Title: V5HXA8, 60S ribosomal protein L18 in Ixodes ricinus

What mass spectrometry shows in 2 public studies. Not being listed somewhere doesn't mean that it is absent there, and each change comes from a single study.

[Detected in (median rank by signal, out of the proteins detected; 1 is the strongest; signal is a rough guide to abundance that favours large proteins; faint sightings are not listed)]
• midgut  no. 530 of 940 (2 studies, 430 to 640)

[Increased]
• two days of feeding vs unfed [midgut of Ixodes ricinus nymphs]: 1.6-fold (n=3)
• 3 days of feeding vs unfed [midgut of adult female Ixodes ricinus ticks]: 3.9-fold (n=3)